XP_003360563.5 glucose-6-phosphate 1-dehydrogenase isoform X2, Sus scrofa

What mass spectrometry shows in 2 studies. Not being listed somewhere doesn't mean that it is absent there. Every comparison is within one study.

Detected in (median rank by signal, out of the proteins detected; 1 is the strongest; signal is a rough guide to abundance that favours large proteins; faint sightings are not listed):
• muscle satellite cells; no. 320 of 2700 (1 study)
• skeletal muscle; no. 1200 of 2100 (1 study)

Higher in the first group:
• differentiated vs proliferating, DMD, in satellite cells isolated from skeletal muscle of 3-day-old pigs and expanded in culture: 1.5x (n=4)